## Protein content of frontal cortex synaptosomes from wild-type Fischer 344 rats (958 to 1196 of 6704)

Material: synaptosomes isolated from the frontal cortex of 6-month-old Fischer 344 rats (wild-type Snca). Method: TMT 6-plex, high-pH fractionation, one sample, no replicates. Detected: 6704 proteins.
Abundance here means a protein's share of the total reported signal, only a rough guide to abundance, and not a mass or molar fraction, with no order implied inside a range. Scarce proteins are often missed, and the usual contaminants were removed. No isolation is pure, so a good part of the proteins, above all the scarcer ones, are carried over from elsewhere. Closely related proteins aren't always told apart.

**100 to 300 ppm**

| Gene | Name | Annotated in |
| --- | --- | --- |
| A0A140TAA1 |  |  |
| A1i3 | Alpha-1-inhibitor 3 | secreted |
| Abca1 | ATP binding cassette subfamily A member 1 |  |
| Abcb7 | Iron-sulfur clusters transporter ABCB7, mitochondrial | mitochondrion |
| Abi1 | Abl interactor 1 | cytoplasm and nucleus |
| Acaa2 | 3-ketoacyl-CoA thiolase, mitochondrial | mitochondrion |
| Acsf3 | Acyl-CoA synthetase family member 3 |  |
| Acsl3 | Fatty acid CoA ligase Acsl3 | mitochondrion and peroxisome |
| Ahnak | AHNAK nucleoprotein |  |
| Ahsa1 | Activator of 90 kDa heat shock protein ATPase homolog 1 |  |
| Aifm1 | Apoptosis-inducing factor 1, mitochondrial | mitochondrion and cytoplasm |
| Ajm1 | Apical junction component 1 homolog |  |
| Akap9 | A-kinase anchoring protein 9 |  |
| Aldh1b1 | Aldehyde dehydrogenase X, mitochondrial | mitochondrion |
| Anxa4 | Annexin A4 | zymogen granule membrane |
| Ap2s1 | AP-2 complex subunit sigma | cell membrane and membrane |
| Appl1 | Adaptor protein, phosphotyrosine interacting with PH domain and leucine zipper 1 |  |
| Aprt | Adenine phosphoribosyltransferase | cytoplasm |
| Arhgap39 | Rho GTPase-activating protein 39 |  |
| Arhgdia | Rho GDP-dissociation inhibitor 1 | cytoplasm |
| Arl3 | ADP-ribosylation factor-like protein 3 | Golgi and cytoplasm |
| Arl8b | ADP-ribosylation factor-like protein 8B | late endosome membrane and lysosome |
| Armc1 | Armadillo repeat-containing protein 1 |  |
| Armc10 | Armadillo repeat-containing protein 10 | endoplasmic reticulum and mitochondrion |
| Arpc4 |  |  |
| Arpc5l | Actin-related protein 2/3 complex subunit 5-like protein | cytoplasm and cytoskeleton |
| Atg2b | Autophagy related 2B |  |
| Atp5if1 | ATPase inhibitor, mitochondrial | mitochondrion |
| Bcas1 | Breast carcinoma-amplified sequence 1 homolog | cytoplasm |
| Bcs1l |  |  |
| Bdh1 | D-beta-hydroxybutyrate dehydrogenase, mitochondrial | mitochondrion |
| Begain | Brain-enriched guanylate kinase-associated protein | cytoplasm and membrane |
| Brsk1 | Serine/threonine-protein kinase BRSK1 | cytoplasm and nucleus |
| Cad | Multifunctional protein CAD |  |
| Cadps2 | Calcium dependent secretion activator 2 |  |
| Camk4 | Calcium/calmodulin-dependent protein kinase type IV | cytoplasm and nucleus |
| Camkk2 | Calcium/calmodulin-dependent protein kinase kinase 2 | nucleus and cytoplasm |
| Capn2 | Calpain-2 catalytic subunit | cytoplasm and cell membrane |
| Capn5 | Calpain-5 |  |
| Ccdc88a | Coiled coil domain containing 88A |  |
| Cdh13 | Cadherin-13 |  |
| Cdh2 | Cadherin-2 | cell membrane and sarcolemma |
| Cdk18 | Cyclin-dependent kinase 18 |  |
| Cdk5 | Cyclin-dependent kinase 5 | cytoplasm and nucleus |
| Cisd2 | CDGSH iron sulfur domain 2 |  |
| Coasy | Bifunctional coenzyme A synthase |  |
| Comtd1 | Catechol-O-methyltransferase domain containing 1 |  |
| Coro1b | Coronin-1B | cytoplasm and cytoskeleton |
| Coro2b | Coronin |  |
| Cracdl | CRACD like |  |
| Cse1l | Exportin-2 |  |
| Csmd1 | Multiple domain complement regulator 1 |  |
| Daam1 | Dishevelled associated activator of morphogenesis 1 |  |
| Dagla | Diacylglycerol lipase-alpha | cell membrane and cell projection |
| Dars1 | Aspartate--tRNA ligase, cytoplasmic | cytoplasm |
| Dctn4 | Dynactin subunit 4 | cytoplasm and cytoskeleton |
| Decr1 | 2,4-dienoyl-CoA reductase [(3E)-enoyl-CoA-producing], mitochondrial | mitochondrion |
| Dgkh | Diacylglycerol kinase |  |
| Dlg3 | Disks large homolog 3 |  |
| Dnaja1 | DnaJ homolog subfamily A member 1 | membrane and cytoplasm |
| Dnaja3 | DnaJ homolog subfamily A member 3, mitochondrial |  |
| Dnajc10 | DnaJ homolog subfamily C member 10 | endoplasmic reticulum |
| Dnajc5 | DnaJ homolog subfamily C member 5 | cytoplasm and cytosol |
| Dock9 | Dedicator of cytokinesis 9 |  |
| Dync1li1 | Cytoplasmic dynein 1 light intermediate chain 1 | cytoplasm and chromosome |
| Ech1 | Delta(3,5)-Delta(2,4)-dienoyl-CoA isomerase, mitochondrial | mitochondrion and peroxisome |
| Eef1a2 | Elongation factor 1-alpha 2 | endoplasmic reticulum |
| Eef1b2 | Elongation factor 1-beta |  |
| Eif4a1 | RNA helicase |  |
| Eif4g1 | Eukaryotic translation initiation factor 4 gamma 1 |  |
| Eif4g2 | Eif4g2 protein |  |
| Eif4g3 | Eukaryotic translation initiation factor 4 gamma, 3 |  |
| Eif5a | Eukaryotic translation initiation factor 5A-1 | cytoplasm and nucleus |
| Elfn2 | Extracellular leucine-rich repeat and fibronectin type III domain containing 2 |  |
| Emc1 | ER membrane protein complex subunit 1 |  |
| Emc3 | ER membrane protein complex subunit 3 | endoplasmic reticulum |
| Enpp6 | Glycerophosphocholine cholinephosphodiesterase ENPP6 | cell membrane |
| Ensa | Alpha-endosulfine | cytoplasm |
| Epha4 | Receptor protein-tyrosine kinase |  |
| Eps15l1 | Epidermal growth factor receptor pathway substrate 15-like 1 |  |
| Erlec1 | Endoplasmic reticulum lectin |  |
| Erlin2 | Erlin-2 | endoplasmic reticulum |
| Etf1 | Eukaryotic peptide chain release factor subunit 1 | cytoplasm |
| Etfb | Electron transfer flavoprotein subunit beta | mitochondrion |
| Exoc4 | Exocyst complex component 4 | midbody and midbody ring |
| Exoc6b | Exocyst complex component |  |
| Faah | Fatty-acid amide hydrolase 1 | endoplasmic reticulum and Golgi |
| Farp1 | FERM, ARHGEF and pleckstrin domain-containing protein 1 | cell membrane and synapse |
| Fbxo41 | F-box protein 41 |  |
| Fech | Ferrochelatase |  |
| Fis1 | Mitochondrial fission 1 protein | mitochondrion and peroxisome |
| G2 | RIKEN cDNA D430041D05 gene like |  |
| Gabrg2 | Gamma-aminobutyric acid receptor subunit gamma-2 |  |
| Gapvd1 | GTPase activating protein and VPS9 domains 1 |  |
| Gna13 | Guanine nucleotide-binding protein subunit alpha-13 | membrane and melanosome |
| Gnai1 | Guanine nucleotide-binding protein G(i) subunit alpha-1 | nucleus and cytoplasm |
| Gnaq | Guanine nucleotide-binding protein G(q) subunit alpha | cell membrane and Golgi |
| Gpc4 | Glypican 4 |  |
| Gpm6b | Neuronal membrane glycoprotein M6-b | membrane and cell membrane |
| Gpx4 | Phospholipid hydroperoxide glutathione peroxidase | nucleus and nucleolus |
| Grin2a | Glutamate receptor ionotropic, NMDA 2A | cell projection and dendritic spine |
| Grm7 | Metabotropic glutamate receptor 7 | cell membrane |
| Grpel1 | GrpE protein homolog 1, mitochondrial | mitochondrion |
| Gsta3/Gsta5 | Glutathione S-transferase alpha-3 | cytoplasm |
| Hapln2 | Hyaluronan and proteoglycan link protein 2 | secreted and extracellular space |
| Hectd4 |  |  |
| Hexb | Beta-hexosaminidase subunit beta | lysosome and cytoplasmic vesicle |
| Hibadh | 3-hydroxyisobutyrate dehydrogenase, mitochondrial | mitochondrion |
| Hint2 | Histidine triad nucleotide binding protein 2 |  |
| Hip1r | Huntingtin-interacting protein 1-related protein |  |
| Hnrnpab | Heterogeneous nuclear ribonucleoprotein A/B |  |
| Hnrnpd | Heterogeneous nuclear ribonucleoprotein D0 | nucleus and cytoplasm |
| Hpca | Neuron-specific calcium-binding protein hippocalcin | cytoplasm and cytosol |
| Hpx | Hemopexin | secreted |
| Hsd17b12 | Very-long-chain 3-oxoacyl-CoA reductase | endoplasmic reticulum |
| Inpp5a | Inositol polyphosphate-5-phosphatase A | cell membrane and cell projection |
| Itga6 | Integrin subunit alpha 6 |  |
| Itgb8 | Integrin beta |  |
| Itpka | Inositol-trisphosphate 3-kinase A | cytoplasm and cytoskeleton |
| Kcnma1 | Calcium-activated potassium channel subunit alpha-1 | cell membrane and endoplasmic reticulum |
| Kidins220 | Kinase D-interacting substrate of 220 kDa | membrane and late endosome |
| Kyat3 | Kynurenine--oxoglutarate transaminase 3 |  |
| Lingo1 | Lingo1 protein |  |
| Lrrtm4 | Leucine-rich repeat transmembrane neuronal protein 4 | cell membrane and postsynaptic cell membrane |
| Lta4h | Leukotriene A-4 hydrolase | cytoplasm |
| Map2k4 | Dual specificity mitogen-activated protein kinase kinase 4 |  |
| Mapk8ip3 | C-Jun-amino-terminal kinase-interacting protein 3 | cytoplasm and Golgi |
| Mars1 | Methionine--tRNA ligase, cytoplasmic |  |
| Mfn2 | Mitofusin-2 | mitochondrion |
| Mical3 | F-actin monooxygenase |  |
| Micu3 | Calcium uptake protein 3, mitochondrial | mitochondrion |
| Mmut | Methylmalonyl-CoA mutase, mitochondrial |  |
| Mog | Myelin-oligodendrocyte glycoprotein | membrane |
| Mogs | Mannosyl-oligosaccharide glucosidase | endoplasmic reticulum |
| Mt-nd5 | NADH-ubiquinone oxidoreductase chain 5 | mitochondrion |
| Mtch1 | Mitochondrial carrier homolog 1 |  |
| Naa15 | N(alpha)-acetyltransferase 15, NatA auxiliary subunit |  |
| Nars1 | Asparagine--tRNA ligase, cytoplasmic |  |
| Naxd | ATP-dependent (S)-NAD(P)H-hydrate dehydratase | mitochondrion |
| Ncan | Neurocan core protein | secreted |
| Ndufa2 | NADH dehydrogenase [ubiquinone] 1 alpha subcomplex subunit 2 |  |
| Ndufa7 | NADH dehydrogenase [ubiquinone] 1 alpha subcomplex subunit 7 |  |
| Ndufa8 | NADH dehydrogenase [ubiquinone] 1 alpha subcomplex subunit 8 |  |
| Ndufb3l1 | NADH dehydrogenase [ubiquinone] 1 beta subcomplex subunit 3 |  |
| Ndufs7 |  |  |
| Ndufv3 | NADH:ubiquinone oxidoreductase subunit V3 |  |
| Necap1 | Adaptin ear-binding coat-associated protein 1 | cytoplasmic vesicle and clathrin-coated vesicle membrane |
| Nherf1 | Na(+)/H(+) exchange regulatory cofactor NHE-RF1 | cytoplasm and apical cell membrane |
| Nlgn2 | Neuroligin-2 | cell membrane and postsynaptic cell membrane |
| Nptx1 | Neuronal pentraxin-1 | secreted and cytoplasmic vesicle |
| Oat | Ornithine aminotransferase, mitochondrial | mitochondrion |
| Oxsm | 3-oxoacyl-[acyl-carrier-protein] synthase, mitochondrial |  |
| Pcca | Propionyl-CoA carboxylase alpha chain, mitochondrial |  |
| Pdk1 | [Pyruvate dehydrogenase (acetyl-transferring)] kinase isozyme 1, mitochondrial | mitochondrion |
| Pdpk1 | 3-phosphoinositide-dependent protein kinase 1 | cytoplasm and nucleus |
| Phactr1 | Phosphatase and actin regulator 1 | cytoplasm and synapse |
| Phgdh | D-3-phosphoglycerate dehydrogenase |  |
| Phkb | Phosphorylase b kinase regulatory subunit |  |
| Phyhip | Phytanoyl-CoA hydroxylase-interacting protein |  |
| Phyhipl | Phytanoyl-CoA hydroxylase-interacting protein-like |  |
| Pik3r4 | Phosphoinositide 3-kinase regulatory subunit 4 | late endosome and cytoplasmic vesicle |
| Pkp4 | Plakophilin 4 |  |
| Plaa | Phospholipase A-2-activating protein | nucleus and cytoplasm |
| Plcl1 | Inactive phospholipase C-like protein 1 | cytoplasm |
| Plpp3 | Phospholipid phosphatase 3 | cell membrane and basolateral cell membrane |
| Plxnb1 | Plexin-B1 |  |
| Pnpt1 | Polyribonucleotide nucleotidyltransferase 1, mitochondrial |  |
| Ppa2 | inorganic diphosphatase |  |
| Ppif | Peptidyl-prolyl cis-trans isomerase F, mitochondrial | mitochondrion |
| Ppm1a | Protein phosphatase 1A | nucleus and cytoplasm |
| Prep | Prolyl endopeptidase | cytoplasm |
| Prepl | Prolyl endopeptidase-like | cytoplasm and cytosol |
| Prkacb | cAMP-dependent protein kinase catalytic subunit beta | cytoplasm and cell membrane |
| Prkar1b | cAMP-dependent protein kinase type I-beta regulatory subunit | cell membrane |
| Prmt1 | Protein arginine N-methyltransferase 1 | nucleus and nucleoplasm |
| Prodh | Proline dehydrogenase |  |
| Prps1 | Ribose-phosphate pyrophosphokinase 1 |  |
| Psd | PH and SEC7 domain-containing protein 1 | cell membrane and cell projection |
| Psma4 | Proteasome subunit alpha type-4 | cytoplasm and nucleus |
| Psmb3 | Proteasome subunit beta type-3 | cytoplasm and nucleus |
| Psmb5 | Proteasome subunit beta type-5 | cytoplasm and nucleus |
| Psmc3 | 26S proteasome regulatory subunit 6A | cytoplasm and nucleus |
| Psmc5 | 26S proteasome regulatory subunit 8 | cytoplasm and nucleus |
| Psmc6 | 26S proteasome regulatory subunit 10B |  |
| Psmd1 | 26S proteasome non-ATPase regulatory subunit 1 |  |
| Psmd11 | 26S proteasome non-ATPase regulatory subunit 11 | nucleus and cytoplasm |
| Rab24 | RAB24, member RAS oncogene family |  |
| Rabggta | Geranylgeranyl transferase type-2 subunit alpha |  |
| Ranbp1 | RAN binding protein 1 |  |
| Raph1 | Ras association (RalGDS/AF-6) and pleckstrin homology domains 1 |  |
| Rhot1 | Mitochondrial Rho GTPase | mitochondrion |
| Rnf14 | RBR-type E3 ubiquitin transferase |  |
| Rogdi | Protein rogdi homolog | nucleus and presynapse |
| Rpl10a | Large ribosomal subunit protein uL1 | cytoplasm |
| Rpl12 | Large ribosomal subunit protein uL11 | cytoplasm |
| Rpl24 | Large ribosomal subunit protein eL24 | cytoplasm |
| Rpl3 | Large ribosomal subunit protein uL3 | nucleus and nucleolus |
| Rps13 | Small ribosomal subunit protein uS15 | cytoplasm and nucleus |
| Rps2 | Small ribosomal subunit protein uS5 | cytoplasm and nucleus |
| Scarb2 | Lysosome membrane protein 2 | lysosome |
| Sec14l2 | SEC14-like protein 2 | cytoplasm and nucleus |
| Sec23a | Protein transport protein SEC23 |  |
| Sec31a | Protein transport protein Sec31A | cytoplasm and cytoplasmic vesicle |
| Sec61a1 | Protein transport protein Sec61 subunit alpha isoform 1 | endoplasmic reticulum |
| Septin4 | Septin-4 | cytoplasm and cell projection |
| Sh3kbp1 | SH3 domain-containing kinase-binding protein 1 | cytoplasm and cytoskeleton |
| Shmt2 | Serine hydroxymethyltransferase |  |
| Skic3 | SKI3 subunit of superkiller complex |  |
| Slc15a2 | Solute carrier family 15 member 2 | apical cell membrane and cytoplasmic vesicle |
| Slc25a23 | Mitochondrial adenyl nucleotide antiporter SLC25A23 |  |
| Slc25a51 | Mitochondrial nicotinamide adenine dinucleotide transporter SLC25A51 | mitochondrion |
| Slmap | Sarcolemmal membrane-associated protein | cell membrane and sarcolemma |
| Smpd3 | Sphingomyelin phosphodiesterase 3 | Golgi and cell membrane |
| Snx2 | Sorting nexin-2 |  |
| Spg7 | Mitochondrial inner membrane m-AAA protease component paraplegin | mitochondrion |
| Sphkap | A-kinase anchor protein SPHKAP | cytoplasm |
| Srgap2 | SLIT-ROBO Rho GTPase-activating protein 2 | cell membrane and cell projection |
| Stam | Signal transducing adaptor molecule |  |
| Syt3 | Synaptotagmin-3 | cell membrane and cytoplasmic vesicle |
| Tars2 | Threonine--tRNA ligase, mitochondrial | mitochondrion |
| Tbcb | Tubulin-folding cofactor B |  |
| Tbl2 |  |  |
| Tecr | Very-long-chain enoyl-CoA reductase | endoplasmic reticulum |
| Tfam | Transcription factor A, mitochondrial | mitochondrion and nucleus |
| Tfrc | Transferrin receptor protein 1 | cell membrane and melanosome |
| Tpd52 | Tumor protein D52 |  |
| Txnrd1 | Thioredoxin reductase 1, cytoplasmic | cytoplasm |
| Ube2n | Ubiquitin-conjugating enzyme E2 N |  |
| Usp14 | Ubiquitin carboxyl-terminal hydrolase |  |
| Usp24 | Ubiquitin carboxyl-terminal hydrolase |  |
| Vapb | Vesicle-associated membrane protein-associated protein B | endoplasmic reticulum |
| Vat1l | Vesicle amine transport 1-like |  |
| Vcam1 | Vascular cell adhesion protein 1 | cell membrane and secreted |
| Vps50 | Syndetin | recycling endosome and membrane |
| Wasf1 | Actin-binding protein WASF1 | cytoplasm and cytoskeleton |
| Washc5 | WASH complex subunit 5 |  |
| Wdr47 | WD repeat domain 47 |  |
| Wnk2 | non-specific serine/threonine protein kinase |  |
| Zzef1 | Zinc finger ZZ-type and EF-hand domain containing 1 |  |